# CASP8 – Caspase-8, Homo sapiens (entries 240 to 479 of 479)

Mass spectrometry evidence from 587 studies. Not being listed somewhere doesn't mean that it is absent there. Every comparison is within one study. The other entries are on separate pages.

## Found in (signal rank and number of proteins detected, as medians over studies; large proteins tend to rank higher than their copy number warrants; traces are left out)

- T-REx-293 cells — #3200 of 7100 (2 studies, 3100 to 3300)
- colon — #2900 of 5800 (2 studies, 2700 to 3100)
- Ramos cells — #3100 of 6600 (3 studies, 3000 to 3200)
- activated CD4+ T cells — #2300 of 3400 (1 study)
- HT-29 cells — #3500 of 8300 (4 studies, 2400 to 4200)
- SEM cells — #3500 of 8100 (1 study)
- cholangiocytes — #3400 of 7500 (1 study)
- macrophages — #2400 of 3900 (1 study)
- MOLT-4 cells — #2900 of 5600 (2 studies, 2700 to 3100)
- HMC3 cells — #3500 of 8200 (1 study)
- CD8+ CAR-T cells — #3100 of 6400 (1 study)
- skin fibroblasts — #3200 of 6500 (2 studies, 1000 to 5400)
- umbilical vein endothelial cells — #3200 of 6500 (1 study)
- 1BR3-hTERT cells — #3400 of 7400 (1 study)
- ML-2 cells — #3000 of 5800 (1 study)
- peripheral blood leukemia cells — #3000 of 5700 (2 studies, 2700 to 3300)
- OECM-1 cells — #3300 of 6700 (1 study)
- K029A cells — #3200 of 6600 (1 study)
- T47D cells — #3000 of 5700 (4 studies, 2600 to 3700)
- MDA-MB-415 cells — #2500 of 4000 (1 study)
- microglia — #3400 of 7200 (1 study)
- Mono-Mac-6 cells — #3100 of 6000 (1 study)
- A2780 cells — #3500 of 7300 (3 studies, 2100 to 3600)
- CD34+ hematopoietic stem/progenitor cells — #3400 of 7000 (1 study)
- MFM223 and MDA-MB-231 cells — #3400 of 6900 (1 study)
- epidermis of skin equivalent — #2500 of 3700 (1 study)
- kidney tubulointerstitium — #3400 of 6800 (1 study)
- HEK293 cells — #3400 of 7000 (24 studies, middle half 2300 to 3900)
- H460 cells — #3300 of 6500 (1 study)
- pancreatic tumor — #3700 of 8200 (2 studies, 3500 to 3900)
- tonsil — #2900 of 5000 (1 study)
- bone marrow plasma cells — #3200 of 5900 (1 study)
- A375R cells — #3100 of 5600 (1 study)
- HAP1 cells — #3500 of 7100 (9 studies, middle half 3100 to 3600)
- enteroids — #3300 of 6300 (1 study)
- UT-7 cells — #3200 of 5900 (1 study)
- SW480 cells — #3600 of 7400 (6 studies, 2100 to 5300)
- limbal epithelial stem cells — #2700 of 4100 (1 study)
- K562 cells — #3500 of 6900 (17 studies, middle half 2500 to 3800)
- organotypic epidermis — #3400 of 6700 (1 study)
- liver — #3000 of 5100 (9 studies, middle half 3000 to 3300)
- A375 cells — #3200 of 6000 (11 studies, middle half 2500 to 3600)
- HEL92.1.7 cells — #3200 of 5800 (1 study)
- sperm — #3500 of 6800 (2 studies, 2900 to 4000)
- RS4;11 cells — #3200 of 5800 (1 study)
- MM6 cells — #3200 of 5900 (1 study)
- CaOV3 cells — #3000 of 5000 (1 study)
- HL-60 cells — #3200 of 5800 (2 studies, 3200 to 3300)
- choroid plexus organoids — #3400 of 6300 (1 study)
- HEK293T cells — #3600 of 7100 (16 studies, middle half 2500 to 4900)
- LM3 cells — #3100 of 5300 (1 study)
- BeWo b30 cells — #2700 of 4000 (1 study)
- THP-1 cells (Homo sapiens with Semliki Forest virus) — #3000 of 4900 (1 study)
- dermal fibroblasts — #3300 of 6100 (4 studies, 2500 to 4400)
- OVSAHO cells — #3000 of 5000 (1 study)
- AML cells — #3300 of 5800 (4 studies, 1500 to 3800)
- A549 cells (Homo sapiens with Human adenovirus C serotype 5) — #3200 of 5600 (1 study)
- AGS cells — #3100 of 5300 (3 studies, 3000 to 3400)
- HaCaT cells — #4000 of 8400 (3 studies, 2300 to 4300)
- breast tumor — #3200 of 5400 (2 studies, 2700 to 3700)
- gastric cancer cell lines — #3800 of 7500 (1 study)
- MOLM-13 cells — #3800 of 7600 (2 studies, 3600 to 3900)
- SK-MEL-147 cells — #4000 of 8000 (1 study)
- mesenchymal stem cells — #3700 of 6900 (2 studies, 3600 to 3800)
- tumor pericytes — #3300 of 5600 (1 study)
- JeKo-1 cells — #3300 of 5500 (1 study)
- SD-1 cells — #3400 of 5700 (1 study)
- 293T cells (Homo sapiens with Severe acute respiratory syndrome coronavirus 2) — #3900 of 7600 (1 study)
- SNU-423 cells — #3600 of 6600 (1 study)
- GAMG cells — #3800 of 7000 (2 studies, 3700 to 3800)
- colorectal cancer organoids — #3600 of 6300 (2 studies, 2900 to 4300)
- CD4+ CAR-T cells — #3200 of 5100 (1 study)
- jejunal enterocytes — #3500 of 6200 (1 study)
- KM12SM cells — #3700 of 6700 (1 study)
- 293T cells — #4000 of 7600 (1 study)
- IGROV1 cells — #3300 of 5200 (1 study)
- A1847 cells — #3000 of 4400 (1 study)
- AC16 cells — #3700 of 6500 (2 studies, 3500 to 3900)
- osteosarcoma cells — #3900 of 7100 (1 study)
- THP-1 macrophages (Homo sapiens with Vaccinia virus) — #3900 of 7200 (1 study)
- hTERT RPE-1 cells — #4100 of 7800 (2 studies, 3500 to 4600)
- SIG-M5 cells — #3500 of 5800 (1 study)
- MV4-11 cells — #3800 of 6700 (3 studies, 3600 to 4000)
- bone marrow mesenchymal stem cells — #3900 of 7100 (1 study)
- induced pluripotent stem cells — #4300 of 8700 (2 studies, 2600 to 6100)
- Hep3B2.1-7 cells — #3800 of 6600 (1 study)
- ERα-CALUX cells — #3200 of 4700 (1 study)
- synovial fibroblasts — #3600 of 6000 (1 study)
- DKFZ-BT40 cells — #3500 of 5600 (1 study)
- cancer-associated fibroblasts — #3900 of 6700 (2 studies, 3300 to 4400)
- BJ-5ta cells — #3800 of 6400 (1 study)
- soleus muscle — #3600 of 5800 (1 study)
- embryoid bodies — #3300 of 4700 (1 study)
- adrenal gland — #4000 of 6900 (2 studies, 3700 to 4200)
- TIG-3 cells — #3900 of 6700 (1 study)
- colon mucosa — #3400 of 4900 (1 study)
- bone marrow mesenchymal stromal cells — #3700 of 5800 (1 study)
- Ewing sarcoma cells — #4100 of 7300 (1 study)
- A549 cells (Homo sapiens with Influenza B virus) — #3600 of 5300 (1 study)
- HFFF-TERT fibroblasts (Homo sapiens with human cytomegalovirus) — #4200 of 7300 (1 study)
- jejunal mucosa — #3900 of 6400 (1 study)
- ovarian tumor — #4200 of 7300 (3 studies, 3000 to 4200)
- PL-21 cells — #3700 of 5700 (1 study)
- KM12 cells — #4000 of 6700 (1 study)
- H4 cells — #3500 of 5100 (1 study)
- osteoblasts — #4100 of 7100 (1 study)
- intestinal organoid monolayers (Homo sapiens with microbial community) — #3900 of 6300 (1 study)
- breast — #4200 of 7300 (1 study)
- mesangial cells — #4100 of 6800 (1 study)
- EOL-1 cells — #3800 of 5900 (1 study)
- ME-1 cells — #3800 of 5800 (1 study)
- granulosa cells — #3800 of 5700 (1 study)
- TEX cells — #4100 of 6800 (1 study)
- cultured adipocytes — #3900 of 6000 (1 study)
- cervical squamous cell carcinoma cells — #4000 of 6300 (1 study)
- colon goblet cells — #4200 of 6800 (1 study)
- Huh7 cells (Homo sapiens with SARS coronavirus) — #4100 of 6500 (1 study)
- Huh7 cells (Homo sapiens with MERS coronavirus) — #4200 of 6900 (1 study)
- cardiac endothelial cells — #4700 of 8400 (1 study)
- OCI-AML5 cells — #4000 of 5900 (1 study)
- OCI-AML2 cells — #4000 of 6100 (1 study)
- pancreas — #4100 of 6200 (1 study)
- liver spheroids — #4000 of 5900 (1 study)
- liver endothelial cells — #4800 of 8400 (1 study)
- SW620 cells — #4300 of 6800 (3 studies, 4100 to 4800)
- OV81.2 cells — #4400 of 7200 (1 study)
- colon organoids — #4600 of 7500 (1 study)
- brain endothelial cells — #5000 of 8500 (1 study)
- lung endothelial cells — #5000 of 8500 (1 study)
- fibroblasts (Homo sapiens with human cytomegalovirus) — #4400 of 6600 (1 study)
- iPSC-derived endothelial cells — #4500 of 6700 (1 study)
- embryonic stem cells — #4900 of 8100 (2 studies, 4400 to 5400)
- T-ALL cells — #4700 of 7500 (1 study)
- head and neck squamous cell carcinoma tumor — #5300 of 9200 (1 study)
- blood outgrowth endothelial cells — #5100 of 8300 (1 study)
- LX-2 cells — #4800 of 7300 (2 studies, 4700 to 4900)
- VCaP cells — #4800 of 7100 (1 study)
- transplanted colon organoids — #4700 of 6700 (1 study)
- kidney endothelial cells — #5300 of 8500 (1 study)
- endothelial colony forming cells — #5200 of 8300 (1 study)
- lentoid bodies — #5400 of 8700 (1 study)
- fibroblasts — #5100 of 7600 (1 study)
- IMR-90 cells — #5000 of 7500 (1 study)
- foreskin fibroblasts — #5600 of 8800 (1 study)
- KYSE-270 cells — #5500 of 8300 (1 study)
- iPSC-derived cardiomyocytes — #6700 of 11000 (1 study)

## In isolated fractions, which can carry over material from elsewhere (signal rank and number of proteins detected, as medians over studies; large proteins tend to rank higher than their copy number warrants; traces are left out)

- AMO-1 cells, cell surface — #820 of 3300 (1 study)

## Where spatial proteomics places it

- cytosol — U2OS cells, Flp-In 293 cells, HEK293 cells, CFBE41o- cells, A549 cells

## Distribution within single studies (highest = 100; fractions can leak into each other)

- kidney cancer cell lines 100, haematopoietic and lymphoid cancer cell lines 81, pleura cancer cell lines 74, pancreas cancer cell lines 69, down to bone cancer cell lines 33
- BT-20 cells 100, MDA-MB-157 cells 81, HCC38 cells 81, CAL-51 cells 66, down to HCC1419 cells 47
- RKO cells 100, HT-29 cells 82, induced pluripotent stem cells 21
- SET-2 cells 100, KG-1 cells 75, KG-1a cells 72, THP-1 cells 65, down to OCI-AML2 cells 21
- G-361 cells 100, RPMI-7951 cells 79, SH-4 cells 62, A375 cells 57, down to SK-MEL-1 cells 25
- TALL-104 cells 100, BE-13 cells 99, COG-LL-332h cells 91, PEER cells 90, down to TANOUE cells 22
- SU.86.86 cells 100, KYSE-270 cells 23, TT cells 9
- Jurkat cells 100, SK-N-AS cells 96, CAL-33 cells 61, HEK293T cells 29
- vertebra 100, skull 58, pelvis 49
- U2OS cells 100, HCT116 cells 89, RPE1 cells 35, HEK293T cells 26
- HLF cells 100, SNU-387 cells 94, PLC/PRF/5 cells 87, HLE cells 84, down to PH5CH hepatocytes 32
- NCI-H2030 cells 100, BLM cells 79, NCI-H1975 cells 60, SK-MEL-2 cells 53, down to MCF7 cells 19
- HPAC cells 100, Panc 10.05 cells 98, MIA PaCa-2 cells 89, AsPC-1 cells 67, down to PANC-1 cells 39
- HLF cells 100, SNU-387 cells 93, PLC/PRF/5 cells 88, HLE cells 84, down to PH5CM-LTb1 cells 29
- NCI-H1975 cells culture medium 100, NCI-H1437 cells culture medium 56, NCI-H23 cells culture medium 28
- SK-OV-3 cells 100, JHOC-5 cells 96, NIH:OVCAR-3 cells 94, ES-2 cells 92, down to IGROV1 cells 39
- NOMO-1 cells 100, MOLM-16 cells 78, K562 cells 37

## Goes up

- IFN-beta deltaS13 10x vs mock — human A549 lung epithelial cells carrying an ISG15-promoter Renilla reporter (AIR cells) — 1.6x (n=3)
- nsp15 H235A EndoU mutant vs wild-type SARS-CoV-2 (72 h) — human stem cell-derived lung alveolar type II epithelial cells — 1.6x (n=3)
- triple-negative breast tumor vs matched adjacent non-tumor tissue — surgically resected breast tissue from patients with triple-negative breast cancer — 1.9x (n=9)
- SARS-CoV-2 infection (24 h) vs mock — human Calu-3 cells — 1.8x (n=3)
- neoplastic parenchyma vs histologically healthy acinar parenchyma — microdissected parenchymal regions of pancreas from pancreatic ductal adenocarcinoma patients — 2.4x (n=9)
- YRDC knockdown vs control knockdown, both in high threonine medium — human GSC456 glioblastoma stem cells — 2x (n=4)
- USP18 knockout vs wild type, both treated with IFN — human HAP1 cells — 1.8x (n=3)
- IFNα2a vs untreated, in USP18 knockout — human HAP1 cells — quantified only in KO + IFN (n=3)
- auxin-induced UPF1 depletion (18 h) vs DMSO — human HCT116 cells with auxin-inducible degron-tagged UPF1 — 1.7x (n=5)
- auxin-induced UPF1 depletion (24 h) vs DMSO — human HCT116 cells with auxin-inducible degron-tagged UPF1 — 2x (n=4)
- COX6B1 knockout vs wild type — human HEK293 cells — 1.8x (n=3)
- ATP5F1B knockout vs wild type — human HEK293 cells — 2.3x (n=3)
- PSTK knockout vs wild type — human HT-1080 cells — 1.6x (n=5)
- PSTK knockout vs wild type, both treated with BSO — human HT-1080 cells — 2.1x (n=5)
- day 17 of differentiation vs day 0 — human induced pluripotent stem cells differentiated into keratinocytes in culture — 2.6x (n=5)
- passage 0 vs day 17 of differentiation — human induced pluripotent stem cells differentiated into keratinocytes in culture — 1.8x (n=5)
- hepatocellular carcinoma tumor vs adjacent non-tumor tissue — liver tissue from patients with hepatocellular carcinoma — 1.9x (n=124)
- palbociclib (7 days) vs DMSO, serum-free medium for the last 24 h — human MDA-MB-231 breast cancer cells — 1.3x (n=3)
- doxycycline-induced EWSR1-FLI1 knockdown vs untreated — human MHH-ES-1 Ewing sarcoma cells with doxycycline-inducible EWSR1-FLI1 shRNA — 2.1x (n=3)
- M1 polarization (LPS + IFN-gamma) vs M2 polarization (IL-4 + IL-13) — in vitro polarized macrophages derived from blood monocytes of healthy donors — 1.8x (n=3)
- IFN-γ (48 h) vs no IFN-γ, both with negative control siRNA — human NCI-H1944 lung adenocarcinoma cells — 1.3x (n=3)
- PC3 prostate cancer cells vs benign RWPE-1 cells, both in MEM — human PC3 prostate cancer cells vs human RWPE-1 benign prostate epithelial cells — 1.6x (n=3)
- signet ring carcinoma cells vs non-cancerous epithelial cells — laser-microdissected cells from formalin-fixed prostate tissue of a patient with signet ring cell carcinoma — 2.2x (n=3)
- ZNF217 knockout vs wild type — human RC-K8 lymphoma cell clones — 1.6x (n=4)
- doxycycline-induced EWSR1-FLI1 knockdown vs untreated — human RD-ES Ewing sarcoma cells with doxycycline-inducible EWSR1-FLI1 shRNA — 1.5x (n=3)
- IFNγ priming vs no priming, both infected with EPEC-1 for 2 h — human SNU-C5 colorectal cancer cells — 1.4x (n=2)
- periprosthetic joint infection vs non-infectious arthroplasty failure — sonicate fluid from arthroplasty components removed at revision surgery from people — 3.1x (n=24)
- Pladienolide B (1.5 nM, 48 h) vs untreated — human SW620 colorectal adenocarcinoma cells — 1.6x (n=3)
- Semliki Forest virus infection vs mock — human THP-1 cells — 2x (n=4)

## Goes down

- EBV infection (4 days) vs uninfected — primary B cells isolated from human peripheral blood and cultured — 2.1x (n=3)
- EBV infection (7 days) vs uninfected — primary B cells isolated from human peripheral blood and cultured — 3.1x (n=3)
- EBV infection (14 days) vs uninfected — primary B cells isolated from human peripheral blood and cultured — 3.4x (n=3)
- EBV infection (28 days) vs uninfected — primary B cells isolated from human peripheral blood and cultured — 2.8x (n=3)
- conversion into adipocyte-like cells vs non-converted fibroblasts — normal human dermal fibroblasts cultured in vitro — 8.5x (n=6)
- embryoid body differentiation vs undifferentiated stem cells — embryoid bodies differentiated from human H9 embryonic stem cells vs human H9 embryonic stem cells — 1.4x (n=3)
- chronic heat stress 39 °C for 4 days vs 37 °C, wild type — human HEK293T cells — 1.6x (n=3)
- day 1 vs day 0 of neuronal differentiation — H9 human embryonic stem cells differentiating into induced neurons by NGN2 induction — 1.5x (n=2)
- day 2 vs day 0 of neuronal differentiation — H9 human embryonic stem cells differentiating into induced neurons by NGN2 induction — 3x (n=2)
- day 4 vs day 0 of neuronal differentiation — H9 human embryonic stem cells differentiating into induced neurons by NGN2 induction — 5.1x (n=2)
- day 6 vs day 0 of neuronal differentiation — H9 human embryonic stem cells differentiating into induced neurons by NGN2 induction — 7x (n=2); this study has 3 more such comparisons
- day 7 of neuronal induction vs undifferentiated iPSCs — human iPSC-derived cells carrying doxycycline-inducible NGN2, cultured feeder-free — quantified only in iPSC (n=3)
- day 14 of neuronal induction vs undifferentiated iPSCs — human iPSC-derived cells carrying doxycycline-inducible NGN2, cultured feeder-free — quantified only in iPSC (n=3)
- iPSC 201B7 vs parental dermal fibroblasts — human induced pluripotent stem cells 201B7 vs human dermal fibroblasts HDF1388 in culture — 2.8x (n=3)
- imatinib-resistant ImR vs parental K562, both drug-free — human K562 chronic myeloid leukemia cells and their imatinib-resistant derivative ImR — 1.4x (n=4)
- large cell neuroendocrine carcinoma vs adenocarcinoma — early-stage non-small cell lung cancer tumours — 1.3x (n=10)
- A-83-01 vs no inhibitor, both with TGFb — human LX2 hepatic stellate cells — 1.6x (n=3)
- long-term estrogen-deprived (LTED) vs parental, both serum-starved and unstimulated — human MCF7 breast cancer cells — 2.3x (n=3)
- tamoxifen-resistant (TAMR) vs parental, both serum-starved and unstimulated — human MCF7 breast cancer cells — 2x (n=3)
- long-term estrogen-deprived (LTED) cells in their own estrogen-free medium vs parental cells in normal medium — human MCF7 breast cancer cells — 2.6x (n=3)
- tamoxifen-resistant (TAMR) cells with 4-hydroxytamoxifen vs parental cells in normal medium — human MCF7 breast cancer cells — 1.8x (n=3)
- long-term estrogen deprivation vs parental regular medium — human MCF7 breast cancer cells — 2.8x (n=3)
- IGF1 supplementation vs none, day 7 of differentiation — primary human myotubes differentiated in culture from skeletal muscle myoblasts in serum-free medium — 2.6x (n=4)
- IGF1 supplementation vs none, day 8 of differentiation — primary human myotubes differentiated in culture from skeletal muscle myoblasts in serum-free medium — 2.6x (n=4)
- 5 uM brequinar (24 h) vs DMSO — human PaTu-8902 pancreatic cancer cells — 1.4x (n=3)
- 500 nM brequinar (7 days) vs DMSO — human PaTu-8902 pancreatic cancer cells — 1.5x (n=3)
- 5 uM brequinar (7 days) vs DMSO — human PaTu-8902 pancreatic cancer cells — 1.3x (n=3)
- 5 uM brequinar (24 h) vs DMSO — human PaTu-8988T pancreatic cancer cells — 1.3x (n=3)
- day 3 vs day 0 of neuronal induction, 2D culture — human ReNcell neural stem cells differentiated into neurons — 1.6x (n=2)
- day 3 vs day 0 of neuronal induction, 3D culture — human ReNcell neural stem cells differentiated into neurons — 1.5x (n=2)
- chronic vs acute stimulation at day 6 — in vitro stimulated primary human T cells — 2x (n=3)
- chronic vs acute stimulation at day 8 — in vitro stimulated primary human T cells — 2.3x (n=3)
- TBXT-inhibiting DARPin D4 vs control DARPin E3_5, both with non-targeting sgRNA — human UM-Chor1 chordoma cells expressing Cas9 — 1.8x (n=3)
- TBXT-inhibiting DARPin D4 vs control DARPin E3_5, both with IGFBP3 knockout — human UM-Chor1 chordoma cells expressing Cas9 — 1.7x (n=3)

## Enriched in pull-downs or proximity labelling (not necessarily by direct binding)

- organic solvent extraction of cross-linked nucleic acid-protein complexes vs total cell lysate — human 293T cells — 7x (n=3)
- EV RNA-tagged pull-down vs control, 1 h co-incubation — RNA-binding protein pull-downs from human Jurkat T cells co-incubated with EVs from RBE cells — 2.5x (n=3)

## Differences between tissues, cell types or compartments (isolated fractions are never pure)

- late vs early endosomes, infected without amphotericin B — Homo sapiens A549 cells — 1.7x higher (n=3)
- nucleus vs cytosol, resting cells — Homo sapiens CD4+ T cells — 8.2x lower (n=3)
- membrane/organelle fraction vs cytosol, resting cells — Homo sapiens CD4+ T cells — 3.4x lower (n=3)
- immortalized HCMEC/D3 cells vs primary HBMVEC — Homo sapiens — 2.7x higher (n=3)
- HepG2 cells vs PH5CH hepatocytes — Homo sapiens — 2x higher (n=3)
- HLE cells vs PH5CH hepatocytes — Homo sapiens — 2.6x higher (n=3)
- KURAMOCHI vs OVSAHO cells — Homo sapiens — 1.7x higher (n=6)
- KURAMOCHI vs CAOV3 cells — Homo sapiens — 1.5x higher (n=6)
- RKO cells vs iPSCs — Homo sapiens — 4.8x higher (n=3)

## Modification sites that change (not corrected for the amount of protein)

- S21 phosphorylation (Q14790): copanlisib plus subasumstat (24 h) vs vehicle control (24 h) — human pancreatic ductal adenocarcinoma cells — 2x higher (n=3)